== Flavobacterium johnsoniae Dihydrolipoyl dehydrogenase (Fjoh_4676) ==

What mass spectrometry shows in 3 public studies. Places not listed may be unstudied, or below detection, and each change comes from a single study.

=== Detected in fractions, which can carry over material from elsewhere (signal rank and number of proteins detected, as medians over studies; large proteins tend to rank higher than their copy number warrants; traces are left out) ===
cultured cells, soluble fraction [#33 of 2400 (1 study)]
cultured cells, culture medium [#63 of 1200 (1 study)]
cultured cells, membranes [#88 of 1700 (2 studies, 35 to 140)]
cultured cells, outer membrane [#120 of 1800 (1 study)]